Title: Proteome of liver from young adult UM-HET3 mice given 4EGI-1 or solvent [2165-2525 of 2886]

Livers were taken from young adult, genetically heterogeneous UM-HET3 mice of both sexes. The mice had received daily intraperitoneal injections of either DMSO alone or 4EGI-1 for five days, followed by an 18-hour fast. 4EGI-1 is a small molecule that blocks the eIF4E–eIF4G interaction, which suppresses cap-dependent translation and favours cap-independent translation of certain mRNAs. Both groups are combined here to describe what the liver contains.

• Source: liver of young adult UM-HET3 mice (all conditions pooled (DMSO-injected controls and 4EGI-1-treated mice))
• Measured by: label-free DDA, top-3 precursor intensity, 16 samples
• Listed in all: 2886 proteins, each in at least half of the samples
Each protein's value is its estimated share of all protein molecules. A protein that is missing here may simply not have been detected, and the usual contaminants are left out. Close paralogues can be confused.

2165. Mrpl10, Large ribosomal subunit protein uL10m; 38 ppm
2166. Enpep, Glutamyl aminopeptidase; 38 ppm
2167. Ppil1, Peptidyl-prolyl cis-trans isomerase-like 1; 38 ppm
2168. Rdh10, Retinol dehydrogenase 10; 38 ppm
2169. Bag6, Large proline-rich protein BAG6; 38 ppm
2170. Smc1a, Structural maintenance of chromosomes protein 1A; 38 ppm
2171. Efl1, Elongation factor-like GTPase 1; 37 ppm
2172. Agk, Acylglycerol kinase, mitochondrial; 37 ppm
2173. Dmd, Dystrophin; 37 ppm
2174. Pspc1, Paraspeckle component 1; 37 ppm
2175. Tbcb, Tubulin-folding cofactor B; 37 ppm
2176. Srr, Serine racemase; 37 ppm
2177. Atp6v1e1, V-type proton ATPase subunit E 1; 37 ppm
2178. Sf3b1, Splicing factor 3B subunit 1; 37 ppm
2179. Cyp2c39, Cytochrome P450 2C39; 37 ppm, found in 15 of 16
2180. Mtx1, Metaxin-1; 37 ppm
2181. Psip1, PC4 and SFRS1-interacting protein; 37 ppm
2182. Dhx15, ATP-dependent RNA helicase DHX15; 37 ppm
2183. Hnrnpr, Heterogeneous nuclear ribonucleoprotein Q; 36 ppm
2184. Bcl2l13, Bcl-2-like protein 13; 36 ppm
2185. Coro1a, Coronin-1A; 36 ppm
2186. Cisd2, CDGSH iron-sulfur domain-containing protein 2; 36 ppm
2187. Ago2, Protein argonaute-2; 36 ppm
2188. Mrpl23, Large ribosomal subunit protein uL23m; 36 ppm
2189. Lpgat1, Acyl-CoA:lysophosphatidylglycerol acyltransferase 1; 36 ppm
2190. Nhlrc2, NHL repeat-containing protein 2; 36 ppm
2191. Coq5, 2-methoxy-6-polyprenyl-1,4-benzoquinol methylase, mitochondrial; 36 ppm
2192. Scamp1, Secretory carrier-associated membrane protein 1; 36 ppm
2193. Tnks1bp1, 182 kDa tankyrase-1-binding protein; 36 ppm
2194. Lmf2, Lipase maturation factor 2; 36 ppm
2195. Mrpl15, Large ribosomal subunit protein uL15m; 36 ppm
2196. Snx12, Sorting nexin-12; 36 ppm
2197. Fkbp11, Peptidyl-prolyl cis-trans isomerase FKBP11; 36 ppm, found in 15 of 16
2198. Pla2g6, 85/88 kDa calcium-independent phospholipase A2; 36 ppm
2199. Ablim1, Actin-binding LIM protein 1; 35 ppm
2200. G6pc1, Glucose-6-phosphatase catalytic subunit 1; 35 ppm
2201. Tango2, Transport and Golgi organization 2 homolog; 35 ppm
2202. Dsg2, Desmoglein-2; 35 ppm
2203. Adprs, ADP-ribosylhydrolase ARH3; 35 ppm
2204. Ppp6r3, Serine/threonine-protein phosphatase 6 regulatory subunit 3; 35 ppm
2205. Rnf114, E3 ubiquitin-protein ligase RNF114; 35 ppm
2206. Rbms1, RNA-binding motif, single-stranded-interacting protein 1; 35 ppm
2207. Ppm1f, Protein phosphatase 1F; 35 ppm
2208. Cyp46a1, Cholesterol 24-hydroxylase; 35 ppm, found in 15 of 16
2209. Abhd12, Lysophosphatidylserine lipase ABHD12; 35 ppm
2210. Metap2, Methionine aminopeptidase 2; 34 ppm
2211. Cxadr, Coxsackievirus and adenovirus receptor homolog; 34 ppm
2212. Mrps27, Small ribosomal subunit protein mS27; 34 ppm
2213. Dpm1, Dolichol-phosphate mannosyltransferase subunit 1; 34 ppm
2214. Comtd1, Catechol O-methyltransferase domain-containing protein 1; 34 ppm
2215. Cyp2a22, Cytochrome P450; 34 ppm, found in 13 of 16
2216. Pin4, Peptidyl-prolyl cis-trans isomerase NIMA-interacting 4; 34 ppm
2217. Psap, Prosaposin; 34 ppm
2218. Cul2, Cullin-2; 34 ppm
2219. Pdxdc1, Pyridoxal-dependent decarboxylase domain-containing protein 1; 34 ppm
2220. Serpina3n, Serine protease inhibitor A3N; 34 ppm
2221. Timm44, Mitochondrial import inner membrane translocase subunit TIM44; 34 ppm
2222. Ecpas, Proteasome adapter and scaffold protein ECM29; 34 ppm
2223. Ppm1g, Protein phosphatase 1G; 34 ppm
2224. Nup155, Nuclear pore complex protein Nup155; 34 ppm
2225. Vamp8, Vesicle-associated membrane protein 8; 34 ppm
2226. Rcc1, Regulator of chromosome condensation; 34 ppm
2227. Cnp, 2',3'-cyclic-nucleotide 3'-phosphodiesterase; 34 ppm
2228. Tfr2, Transferrin receptor protein 2; 33 ppm
2229. Ythdf3, YTH domain-containing family protein 3; 33 ppm
2230. Pex6, Peroxisomal ATPase PEX6; 33 ppm
2231. Arfip1, Arfaptin-1; 33 ppm
2232. Prkag1, 5'-AMP-activated protein kinase subunit gamma-1; 33 ppm
2233. Mrps16, Small ribosomal subunit protein bS16m; 33 ppm
2234. Gstm4, Glutathione S-transferase Mu 4; 33 ppm
2235. Tom1, Target of Myb1 membrane trafficking protein; 33 ppm
2236. Nceh1, Neutral cholesterol ester hydrolase 1; 33 ppm
2237. Hnf4a, Hepatocyte nuclear factor 4-alpha; 33 ppm
2238. Eea1, Early endosome antigen 1; 33 ppm
2239. Atg5, Autophagy protein 5; 33 ppm
2240. Bub3, Mitotic checkpoint protein BUB3; 33 ppm
2241. Zfyve1, Zinc finger FYVE domain-containing protein 1; 33 ppm
2242. Lrrfip1, Leucine-rich repeat flightless-interacting protein 1; 33 ppm
2243. Scrib, Protein scribble homolog; 33 ppm
2244. Mfn1, Mitofusin-1; 33 ppm
2245. Gpat3, Glycerol-3-phosphate acyltransferase 3; 33 ppm
2246. Cnpy3, Protein canopy homolog 3; 32 ppm
2247. Xpo7, Exportin-7; 32 ppm
2248. Cotl1, Coactosin-like protein; 32 ppm
2249. Atp13a1, Endoplasmic reticulum transmembrane helix translocase; 32 ppm
2250. Fxr1, RNA-binding protein FXR1; 32 ppm
2251. Srrt, Serrate RNA effector molecule homolog; 32 ppm
2252. Rbm14, RNA-binding protein 14; 32 ppm
2253. Cops4, COP9 signalosome complex subunit 4; 32 ppm
2254. Ctss, Cathepsin S; 32 ppm
2255. Ankfy1, Rabankyrin-5; 32 ppm
2256. Cops3, COP9 signalosome complex subunit 3; 32 ppm
2257. Sec16a, Protein transport protein Sec16A; 32 ppm
2258. Csrp1, Cysteine and glycine-rich protein 1; 32 ppm
2259. Stat1, Signal transducer and activator of transcription 1; 31 ppm
2260. Larp1, La-related protein 1; 31 ppm
2261. Pgpep1, Pyroglutamyl-peptidase 1; 31 ppm
2262. Rheb, GTP-binding protein Rheb; 31 ppm
2263. Gtf2i, General transcription factor II-I; 31 ppm
2264. Prpf8, Pre-mRNA-processing-splicing factor 8; 31 ppm
2265. Emc3, ER membrane protein complex subunit 3; 31 ppm
2266. Sorbs3, Vinexin; 31 ppm
2267. C8a, Complement component C8 alpha chain; 31 ppm
2268. Wasf2, Actin-binding protein WASF2; 31 ppm
2269. Gfm2, Ribosome-releasing factor 2, mitochondrial; 31 ppm
2270. Api5, Apoptosis inhibitor 5; 31 ppm
2271. Ppp6r1, Serine/threonine-protein phosphatase 6 regulatory subunit 1; 30 ppm
2272. Parp1, Poly [ADP-ribose] polymerase 1; 30 ppm
2273. Acyp1, Acylphosphatase-1; 30 ppm
2274. Tapt1, Transmembrane anterior posterior transformation protein 1; 30 ppm
2275. Gpld1, Phosphatidylinositol-glycan-specific phospholipase D; 30 ppm
2276. Tmx3, Protein disulfide-isomerase TMX3; 30 ppm
2277. Cyp4b1, Cytochrome P450 4B1; 30 ppm
2278. Idnk, Probable gluconokinase; 30 ppm
2279. Cyp3a16, Cytochrome P450 3A16; 30 ppm, found in 15 of 16
2280. Xrn2, 5'-3' exoribonuclease 2; 30 ppm
2281. Cmah, Cytidine monophosphate-N-acetylneuraminic acid hydroxylase; 30 ppm
2282. Ube2i, SUMO-conjugating enzyme UBC9; 30 ppm
2283. Tjp1, Tight junction protein 1; 30 ppm
2284. Dcaf8, DDB1- and CUL4-associated factor 8; 29 ppm
2285. Usp4, Ubiquitin carboxyl-terminal hydrolase 4; 29 ppm
2286. Top1, DNA topoisomerase 1; 29 ppm
2287. Mrps2, Small ribosomal subunit protein uS2m; 29 ppm
2288. Rala, Ras-related protein Ral-A; 29 ppm
2289. Psmf1, Proteasome inhibitor PI31 subunit; 29 ppm
2290. Ap2a1, AP-2 complex subunit alpha-1; 29 ppm
2291. Abraxas2, BRISC complex subunit Abraxas 2; 29 ppm, found in 15 of 16
2292. Eif2b3, Translation initiation factor eIF2B subunit gamma; 29 ppm
2293. Nub1, NEDD8 ultimate buster 1; 29 ppm
2294. Icam1, Intercellular adhesion molecule 1; 29 ppm
2295. Hdac1, Histone deacetylase 1; 29 ppm
2296. Usp9x, Ubiquitin carboxyl-terminal hydrolase 9X; 29 ppm
2297. Zyx, Zyxin; 28 ppm
2298. Flii, Protein flightless-1 homolog; 28 ppm
2299. Dag1, Dystroglycan 1; 28 ppm
2300. Svs4, Seminal vesicle secretory protein 4; 28 ppm
2301. Saraf, Store-operated calcium entry-associated regulatory factor; 28 ppm
2302. Col6a3, Collagen alpha-3(VI) chain; 28 ppm
2303. Ap3b1, AP-3 complex subunit beta-1; 28 ppm
2304. Sf3b2, Splicing factor 3B subunit 2; 28 ppm
2305. Yap1, Transcriptional coactivator YAP1; 28 ppm
2306. Pde12, 2',5'-phosphodiesterase 12; 28 ppm
2307. Fubp1, Far upstream element-binding protein 1; 28 ppm
2308. Huwe1, E3 ubiquitin-protein ligase HUWE1; 28 ppm
2309. Prune1, Exopolyphosphatase PRUNE1; 28 ppm
2310. Casp3, Caspase-3; 28 ppm
2311. Gigyf2, GRB10-interacting GYF protein 2; 28 ppm
2312. Ubr4, E3 ubiquitin-protein ligase UBR4; 28 ppm
2313. Stk24, Serine/threonine-protein kinase 24; 28 ppm
2314. Apip, Methylthioribulose-1-phosphate dehydratase; 28 ppm
2315. Tysnd1, Peroxisomal leader peptide-processing protease; 28 ppm
2316. Cast, Calpastatin; 28 ppm
2317. Palmd, Palmdelphin; 28 ppm
2318. Ptcd3, Small ribosomal subunit protein mS39; 28 ppm
2319. Tjp2, Tight junction protein 2; 28 ppm
2320. Abcb8, Mitochondrial potassium channel ATP-binding subunit; 27 ppm
2321. Tigar, Fructose-2,6-bisphosphatase TIGAR; 27 ppm
2322. Bola1, BolA-like protein 1; 27 ppm
2323. Cfdp1, Craniofacial development protein 1; 27 ppm
2324. Col6a2, Collagen alpha-2(VI) chain; 27 ppm
2325. Dek, Protein DEK; 27 ppm
2326. Hnrnpdl, Heterogeneous nuclear ribonucleoprotein D-like; 27 ppm
2327. Ugt2b35, UDP-glucuronosyltransferase; 27 ppm
2328. Smap2, Stromal membrane-associated protein 2; 27 ppm
2329. Ccdc22, Coiled-coil domain-containing protein 22; 27 ppm
2330. Rsl1d1, Ribosomal L1 domain-containing protein 1; 27 ppm
2331. Gsk3b, Glycogen synthase kinase-3 beta; 27 ppm
2332. Mboat7, Membrane-bound acylglycerophosphatidylinositol O-acyltransferase MBOAT7; 27 ppm
2333. Stard4, StAR-related lipid transfer protein 4; 27 ppm
2334. Rabggta, Geranylgeranyl transferase type-2 subunit alpha; 27 ppm
2335. Clmn, Calmin; 27 ppm
2336. Parl, Presenilin-associated rhomboid-like protein, mitochondrial; 27 ppm
2337. Eppk1, Epiplakin; 27 ppm
2338. Tpd52, Tumor protein D52; 27 ppm
2339. Nsun2, RNA cytosine C(5)-methyltransferase NSUN2; 27 ppm
2340. Ykt6, Synaptobrevin homolog YKT6; 27 ppm
2341. Mrps22, Small ribosomal subunit protein mS22; 26 ppm
2342. Dhrs7b, Dehydrogenase/reductase SDR family member 7B; 26 ppm
2343. Arsa, Arylsulfatase A; 26 ppm
2344. Hax1, HCLS1-associated protein X-1; 26 ppm
2345. Nadsyn1, Glutamine-dependent NAD(+) synthetase; 26 ppm
2346. Lrba, Lipopolysaccharide-responsive and beige-like anchor protein; 26 ppm
2347. Rbks, Ribokinase; 26 ppm
2348. Mov10, Putative helicase MOV-10; 26 ppm
2349. Abhd16a, Phosphatidylserine lipase ABHD16A; 26 ppm
2350. Timm10, Mitochondrial import inner membrane translocase subunit Tim10; 26 ppm
2351. Mmaa, Methylmalonic aciduria type A homolog, mitochondrial; 26 ppm
2352. Agfg2, Arf-GAP domain and FG repeat-containing protein 2; 26 ppm
2353. Bpgm, Bisphosphoglycerate mutase; 26 ppm
2354. Txndc15, Thioredoxin domain-containing protein 15; 25 ppm
2355. Prkaa2, 5'-AMP-activated protein kinase catalytic subunit alpha-2; 25 ppm
2356. Pfas, Phosphoribosylformylglycinamidine synthase; 25 ppm
2357. Utrn, Utrophin; 25 ppm
2358. Rbm39, RNA-binding protein 39; 25 ppm
2359. Rab32, Ras-related protein Rab-32; 25 ppm
2360. Dnajb1, DnaJ homolog subfamily B member 1; 25 ppm
2361. C1rl, Complement C1r subcomponent-like protein; 25 ppm
2362. Hectd1, E3 ubiquitin-protein ligase HECTD1; 25 ppm
2363. Sdsl, Serine dehydratase-like; 25 ppm
2364. Fam234a, Protein FAM234A; 25 ppm
2365. Trabd, TraB domain-containing protein; 25 ppm
2366. Gstp3, Glutathione S-transferase; 25 ppm
2367. Insr, Insulin receptor; 25 ppm
2368. Usp47, Ubiquitin carboxyl-terminal hydrolase 47; 25 ppm
2369. Rbm10, RNA-binding protein 10; 25 ppm, found in 15 of 16
2370. Flot1, Flotillin-1; 25 ppm
2371. Epb41l2, Band 4.1-like protein 2; 25 ppm
2372. Pid1, PTB-containing, cubilin and LRP1-interacting protein; 25 ppm
2373. Ptpn11, Tyrosine-protein phosphatase non-receptor type 11; 25 ppm
2374. Oxnad1, Oxidoreductase NAD-binding domain-containing protein 1; 25 ppm
2375. Colgalt1, Procollagen galactosyltransferase 1; 25 ppm
2376. Mpdu1, Mannose-P-dolichol utilization defect 1 protein; 25 ppm
2377. Taok3, Serine/threonine-protein kinase TAO3; 25 ppm
2378. Dsp, Desmoplakin; 24 ppm
2379. Inpp1, Inositol polyphosphate 1-phosphatase; 24 ppm
2380. Shc1, SHC-transforming protein 1; 24 ppm
2381. Smap1, Stromal membrane-associated protein 1; 24 ppm
2382. Cox20, Cytochrome c oxidase assembly protein COX20, mitochondrial; 24 ppm
2383. Chp1, Calcineurin B homologous protein 1; 24 ppm
2384. Ociad2, OCIA domain-containing protein 2; 24 ppm
2385. Iba57, Iron-sulfur cluster assembly factor IBA57, mitochondrial; 24 ppm
2386. Raly, RNA-binding protein Raly; 24 ppm
2387. Brap, BRCA1-associated protein; 24 ppm
2388. Rab17, Ras-related protein Rab-17; 24 ppm
2389. Rab8a, Ras-related protein Rab-8A; 24 ppm
2390. C9, Complement component C9; 23 ppm
2391. Arih2, E3 ubiquitin-protein ligase ARIH2; 23 ppm
2392. Lcat, Phosphatidylcholine-sterol acyltransferase; 23 ppm
2393. Dhodh, Dihydroorotate dehydrogenase (quinone), mitochondrial; 23 ppm
2394. Mipep, Mitochondrial intermediate peptidase; 23 ppm
2395. Ppcs, Phosphopantothenate--cysteine ligase; 23 ppm
2396. Gmppa, Mannose-1-phosphate guanylyltransferase regulatory subunit alpha; 23 ppm
2397. Larp4, La-related protein 4; 23 ppm
2398. Myo18a, Unconventional myosin-XVIIIa; 23 ppm
2399. Esyt1, Extended synaptotagmin-1; 23 ppm
2400. Cyp7a1, Cytochrome P450 7A1; 23 ppm
2401. Afdn, Afadin; 23 ppm
2402. Nubp2, Cytosolic Fe-S cluster assembly factor NUBP2; 23 ppm
2403. Eif4g2, Eukaryotic translation initiation factor 4 gamma 2; 23 ppm
2404. Nagk, N-acetyl-D-glucosamine kinase; 23 ppm
2405. Itga5, Integrin alpha-5; 22 ppm
2406. Oxsr1, Serine/threonine-protein kinase OSR1; 22 ppm
2407. Emd, Emerin; 22 ppm
2408. Tln2, Talin-2; 22 ppm
2409. Naglu, Alpha-N-acetylglucosaminidase; 22 ppm
2410. Amy1, Alpha-amylase 1; 22 ppm
2411. Pnpla8, Calcium-independent phospholipase A2-gamma; 22 ppm
2412. Dctn4, Dynactin subunit 4; 22 ppm
2413. H2-L, H-2 class I histocompatibility antigen, L-D alpha chain; 22 ppm
2414. Gusb, Beta-glucuronidase; 22 ppm
2415. Pik3ap1, Phosphoinositide 3-kinase adapter protein 1; 22 ppm
2416. Eif2d, Eukaryotic translation initiation factor 2D; 22 ppm
2417. Bid, BH3-interacting domain death agonist; 22 ppm, found in 15 of 16
2418. Mybbp1a, Myb-binding protein 1A; 22 ppm
2419. Slc33a1, Acetyl-coenzyme A transporter 1; 22 ppm
2420. Serpina10, Protein Z-dependent protease inhibitor; 22 ppm
2421. Oasl1, 2'-5'-oligoadenylate synthase-like protein 1; 22 ppm
2422. Inf2, Inverted formin-2; 22 ppm
2423. Mcat, Malonyl-CoA-acyl carrier protein transacylase, mitochondrial; 22 ppm
2424. Sat2, Thialysine N-epsilon-acetyltransferase; 22 ppm
2425. Saa2, Serum amyloid A-2 protein; 22 ppm, found in 10 of 16
2426. Clec2d, C-type lectin domain family 2 member D; 22 ppm
2427. Slc3a2, Amino acid transporter heavy chain SLC3A2; 22 ppm
2428. Ciao1, Probable cytosolic iron-sulfur protein assembly protein CIAO1; 22 ppm
2429. Numb, Protein numb homolog; 22 ppm
2430. Usp15, Ubiquitin carboxyl-terminal hydrolase 15; 22 ppm
2431. Hgs, Hepatocyte growth factor-regulated tyrosine kinase substrate; 22 ppm
2432. Ddx3y, ATP-dependent RNA helicase DDX3Y; 21 ppm, found in 8 of 16
2433. Ipo7, Importin-7; 21 ppm
2434. Syap1, Synapse-associated protein 1; 21 ppm
2435. Stau1, Double-stranded RNA-binding protein Staufen homolog 1; 21 ppm
2436. Farp2, FERM, ARHGEF and pleckstrin domain-containing protein 2; 21 ppm
2437. Nemf, Ribosome quality control complex subunit NEMF; 21 ppm
2438. Ube4a, Ubiquitin conjugation factor E4 A; 21 ppm
2439. Esrp2, Epithelial splicing regulatory protein 2; 21 ppm
2440. Mlxipl, Carbohydrate-responsive element-binding protein; 21 ppm
2441. Ppat, Amidophosphoribosyltransferase; 21 ppm
2442. Smpd2, Sphingomyelin phosphodiesterase 2; 21 ppm
2443. Mrps7, Small ribosomal subunit protein uS7m; 21 ppm
2444. Nherf2, Na(+)/H(+) exchange regulatory cofactor NHE-RF2; 21 ppm
2445. Gas2, Growth arrest-specific protein 2; 20 ppm
2446. Pld4, 5'-3' exonuclease PLD4; 20 ppm
2447. Ybx3, Y-box-binding protein 3; 20 ppm
2448. Raph1, Ras association (RalGDS/AF-6) and pleckstrin homology domains 1; 20 ppm
2449. Serpinh1, Serpin H1; 20 ppm
2450. Itsn1, Intersectin-1; 20 ppm
2451. Fam162a, Protein FAM162A; 20 ppm, found in 15 of 16
2452. Yars2, Tyrosine--tRNA ligase, mitochondrial; 20 ppm
2453. Mrpl58, Large ribosomal subunit protein mL62; 20 ppm
2454. Tnxb, Tenascin X; 20 ppm
2455. Paip1, Polyadenylate-binding protein-interacting protein 1; 20 ppm
2456. Sgta, Small glutamine-rich tetratricopeptide repeat-containing protein alpha; 20 ppm
2457. Vnn1, Pantetheinase; 20 ppm
2458. Epb42, Protein 4.2; 20 ppm
2459. Nucks1, Nuclear ubiquitous casein and cyclin-dependent kinase substrate 1; 20 ppm
2460. Tbrg4, FAST kinase domain-containing protein 4; 20 ppm
2461. Csk, Tyrosine-protein kinase CSK; 20 ppm
2462. F9, Coagulation factor IX; 20 ppm
2463. Sirt3, NAD-dependent protein deacetylase sirtuin-3; 20 ppm
2464. S100a8, Protein S100-A8; 20 ppm
2465. Grb14, Growth factor receptor-bound protein 14; 20 ppm
2466. Tpm4, Tropomyosin alpha-4 chain; 20 ppm
2467. Tcf25, Ribosome quality control complex subunit TCF25; 20 ppm
2468. Cdk5, Cyclin-dependent kinase 5; 20 ppm
2469. Afg3l1, Mitochondrial inner membrane m-AAA protease component AFG3L1; 19 ppm
2470. Pcnp, PEST proteolytic signal-containing nuclear protein; 19 ppm
2471. Ube2m, NEDD8-conjugating enzyme Ubc12; 19 ppm
2472. Lancl1, Glutathione S-transferase LANCL1; 19 ppm
2473. Trnt1, CCA tRNA nucleotidyltransferase 1, mitochondrial; 19 ppm
2474. Mtus1, Microtubule-associated tumor suppressor 1 homolog; 19 ppm, found in 15 of 16
2475. Son, Protein SON; 19 ppm
2476. Golim4, Golgi integral membrane protein 4; 19 ppm
2477. Baiap2, BAR/IMD domain-containing adapter protein 2; 19 ppm
2478. Ipo5, Importin-5; 19 ppm
2479. Stx12, Syntaxin-12; 19 ppm
2480. Aga, N(4)-(beta-N-acetylglucosaminyl)-L-asparaginase; 19 ppm
2481. Arhgef10l, Rho guanine nucleotide exchange factor 10-like protein; 19 ppm, found in 14 of 16
2482. Ogt, UDP-N-acetylglucosamine--peptide N-acetylglucosaminyltransferase 110 kDa subunit; 19 ppm
2483. Cyp4f13, Cytochrome P450 CYP4F13; 19 ppm
2484. Mrpl1, Large ribosomal subunit protein uL1m; 19 ppm
2485. Osgep, tRNA N6-adenosine threonylcarbamoyltransferase; 19 ppm, found in 15 of 16
2486. Stim1, Stromal interaction molecule 1; 19 ppm
2487. Gbp7, Guanylate-binding protein 7; 18 ppm
2488. Mrpl16, Large ribosomal subunit protein uL16m; 18 ppm
2489. Ngly1, Peptide-N(4)-(N-acetyl-beta-glucosaminyl)asparagine amidase; 18 ppm
2490. Tcirg1, V-type proton ATPase subunit a; 18 ppm
2491. Lcn2, Neutrophil gelatinase-associated lipocalin; 18 ppm, found in 12 of 16
2492. Rbbp7, Histone-binding protein RBBP7; 18 ppm
2493. Slk, STE20-like serine/threonine-protein kinase; 18 ppm
2494. Napa, Alpha-soluble NSF attachment protein; 18 ppm
2495. Spta1, Spectrin alpha chain, erythrocytic 1; 18 ppm
2496. Srxn1, Sulfiredoxin-1; 18 ppm
2497. Arfgap1, ADP-ribosylation factor GTPase-activating protein 1; 18 ppm
2498. Nlrx1, NLR family member X1; 18 ppm
2499. Apoa5, Apolipoprotein A-V; 18 ppm
2500. Hcfc1, Host cell factor 1; 18 ppm
2501. Golph3, Golgi phosphoprotein 3; 18 ppm
2502. Nif3l1, NIF3-like protein 1; 18 ppm
2503. Lrrc47, Leucine-rich repeat-containing protein 47; 18 ppm
2504. Ubqln2, Ubiquilin-2; 18 ppm
2505. Gch1, GTP cyclohydrolase 1; 18 ppm
2506. Acin1, Apoptotic chromatin condensation inducer in the nucleus; 18 ppm
2507. Slco2b1, Solute carrier organic anion transporter family member 2B1; 17 ppm
2508. Polr2b, DNA-directed RNA polymerase II subunit RPB2; 17 ppm
2509. Pttg1ip, Pituitary tumor-transforming gene 1 protein-interacting protein; 17 ppm
2510. Gatm, Glycine amidinotransferase, mitochondrial; 17 ppm, found in 15 of 16
2511. Rae1, mRNA export factor; 17 ppm
2512. Skic2, Superkiller complex protein 2; 17 ppm
2513. Timm9, Mitochondrial import inner membrane translocase subunit Tim9; 17 ppm
2514. Man2c1, Alpha-mannosidase 2C1; 17 ppm
2515. Arih1, E3 ubiquitin-protein ligase ARIH1; 17 ppm
2516. Iigp1c, Interferon inducible GTPase 1C; 17 ppm
2517. Srrm2, Serine/arginine repetitive matrix protein 2; 17 ppm
2518. Dhrs3, Short-chain dehydrogenase/reductase 3; 17 ppm
2519. Snrpa1, U2 small nuclear ribonucleoprotein A'; 17 ppm
2520. Cul4a, Cullin-4A; 17 ppm
2521. Snx1, Sorting nexin-1; 17 ppm
2522. Nfia, Nuclear factor 1 A-type; 17 ppm
2523. Parva, Alpha-parvin; 17 ppm
2524. Marchf5, E3 ubiquitin-protein ligase MARCHF5; 17 ppm, found in 15 of 16
2525. Pmvk, Phosphomevalonate kinase; 16 ppm